SYT-SSX1 – Fusion protein SYT-SSX1, Homo sapiens [A4PIV7]

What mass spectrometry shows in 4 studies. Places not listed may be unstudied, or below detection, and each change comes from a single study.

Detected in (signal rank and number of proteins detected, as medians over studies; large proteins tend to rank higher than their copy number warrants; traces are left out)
* neutrophils | no. 1700 of 2500 (1 study)
* T24 cells | no. 4000 of 5700 (1 study)

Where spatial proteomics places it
* nucleus | HEK293 cells

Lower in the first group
* HSV-1 infection 36 h vs 0 h — human gingival fibroblasts cultured in vitro — 1.8× (n=3)
* HSV-1 infection 48 h vs 0 h — human gingival fibroblasts cultured in vitro — 1.5× (n=3)
* HSV-1 infection 72 h vs 0 h — human gingival fibroblasts cultured in vitro — 1.9× (n=3)